C4B63_21g298c Nuclear transport factor 2, Trypanosoma cruzi [A0A2V2VGM9]

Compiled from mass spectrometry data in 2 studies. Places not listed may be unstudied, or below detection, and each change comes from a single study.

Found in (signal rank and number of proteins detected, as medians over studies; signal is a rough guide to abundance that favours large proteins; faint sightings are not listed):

  cultured cells (Trypanosoma cruzi with Rattus norvegicus)	no. 300 of 3100 (1 study)
  trypomastigotes	no. 280 of 2300 (1 study)
  cultured cells	no. 1500 of 3200 (1 study)

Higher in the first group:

  metacyclic trypomastigotes vs epimastigotes — Trypanosoma cruzi Sylvio X10 metacyclic trypomastigotes purified from culture vs Trypanosoma cruzi Sylvio X10 epimastigotes from axenic culture — 2.2-fold (n=4)
  amastigotes vs epimastigotes — Trypanosoma cruzi Sylvio X10 amastigotes purified from infected H9-C2 cardiomyocyte cultures vs Trypanosoma cruzi Sylvio X10 epimastigotes from axenic culture — 6.4-fold (n=4)
  cell-derived trypomastigotes vs epimastigotes — Trypanosoma cruzi Sylvio X10 cell culture-derived trypomastigotes from infected H9-C2 cardiomyocyte cultures vs Trypanosoma cruzi Sylvio X10 epimastigotes from axenic culture — 5-fold (n=4)